Band 4.1-like protein 5 (EPB41L5), Sus scrofa

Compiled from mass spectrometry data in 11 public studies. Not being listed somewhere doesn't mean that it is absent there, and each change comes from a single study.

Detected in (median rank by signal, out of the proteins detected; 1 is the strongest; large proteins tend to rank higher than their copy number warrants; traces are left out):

- glomerulus: #440 of 1400 (1 study)
- anterior pituitary cells: #1200 of 6400 (1 study)
- pancreatic ductal organoids: #2200 of 8300 (1 study)
- kidney: #1400 of 3300 (1 study)
- lung: #2400 of 6100 (1 study)
- liver: #2300 of 5600 (1 study)
- lung: #2100 of 4600 (1 study)
- proximal colon: #1900 of 3500 (1 study)
- pancreas: #4100 of 6500 (2 studies, 3800 to 4300)
- pituitary gland: #4200 of 6400 (1 study)